# Chlorocebus sabaeus DTL – Denticleless E3 ubiquitin protein ligase homolog

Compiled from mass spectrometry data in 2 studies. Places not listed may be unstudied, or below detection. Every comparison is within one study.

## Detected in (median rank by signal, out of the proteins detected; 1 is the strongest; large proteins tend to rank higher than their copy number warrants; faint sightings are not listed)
* Vero E6 cells | no. 3100 of 6100 (1 study)
* COS-7 cells | no. 3600 of 7900 (1 study)
* Vero E6 cells (Chlorocebus sabaeus with Severe acute respiratory syndrome coronavirus 2) | no. 3900 of 6100 (1 study)

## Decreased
* Vero E6 African green monkey kidney cells; SARS-CoV-2 infection (24 h) vs mock: 1.5× (n=3)